CELE_Y54H5A.1 – Glutamate-rich WD repeat-containing protein 1, Caenorhabditis elegans

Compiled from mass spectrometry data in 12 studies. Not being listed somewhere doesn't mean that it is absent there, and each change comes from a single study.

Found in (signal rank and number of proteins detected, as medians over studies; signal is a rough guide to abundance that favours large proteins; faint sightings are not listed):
• whole animal: #1100 of 6000 (1 study)
• whole organism: #1000 of 3800 (3 studies, 840 to 1300)
• young adult: #1200 of 5200 (2 studies)
• gonad: #1200 of 2500 (1 study)
• larva: #1400 of 3300 (1 study)
• whole body: #1900 of 5100 (3 studies, 1500 to 2200)
• adult worm: #1200 of 2100 (1 study)
• dauer larva: #1900 of 3100 (1 study)

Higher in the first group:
• whole adult Caenorhabditis elegans worms fed E. coli HT115; ncl-1 RNAi vs control RNAi at adult day 2: 1.8-fold (n=5)
• whole adult Caenorhabditis elegans worms fed E. coli HT115; ncl-1 RNAi vs control RNAi at adult day 6: 2-fold (n=5)
• whole adult Caenorhabditis elegans worms fed E. coli HT115; ncl-1 RNAi vs control RNAi at adult day 12: 1.9-fold (n=5)

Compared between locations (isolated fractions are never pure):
• Caenorhabditis elegans; gonad vs intestine, tissue pooled from five worms: 2.5-fold higher (n=4)
• Caenorhabditis elegans; gonad vs intestine: 12-fold higher (n=3)